Title: RNA-binding protein 8A isoform X2 (XP_005663582.1), Sus scrofa

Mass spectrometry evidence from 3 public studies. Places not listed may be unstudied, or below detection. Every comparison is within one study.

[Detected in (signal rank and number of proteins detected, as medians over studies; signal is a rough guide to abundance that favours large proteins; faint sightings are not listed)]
- muscle satellite cells: #1300 of 2700 (1 study)
- heart: #1200 of 1700 (1 study)
- skeletal muscle: #1500 of 2100 (1 study)